# Escherichia coli zraP – Signaling pathway modulator ZraP [P0AAA9]

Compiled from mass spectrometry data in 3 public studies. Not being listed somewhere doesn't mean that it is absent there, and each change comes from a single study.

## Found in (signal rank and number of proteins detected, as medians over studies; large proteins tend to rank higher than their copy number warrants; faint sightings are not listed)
• biofilm (Proteus mirabilis with Escherichia coli)	rank 1600 of 5300 (1 study)
• biofilm (Proteus mirabilis with Escherichia coli with Enterococcus faecalis)	rank 3100 of 5700 (1 study)

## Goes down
• fur ryhB double deletion vs wild type, anaerobic growth [uropathogenic Escherichia coli CFT073 cells grown in MOPS glucose minimal medium]: 310x (n=3)
• aerobic vs anaerobic growth, wild type [uropathogenic Escherichia coli CFT073 cells grown in MOPS glucose minimal medium]: 9000x (n=3)

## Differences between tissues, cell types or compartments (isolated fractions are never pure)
• Tris/Triton X-100-soluble fraction vs Tris-soluble fraction [Escherichia coli K-12 MG1655 cells grown in LB to early stationary phase]: 3.9x higher (n=3)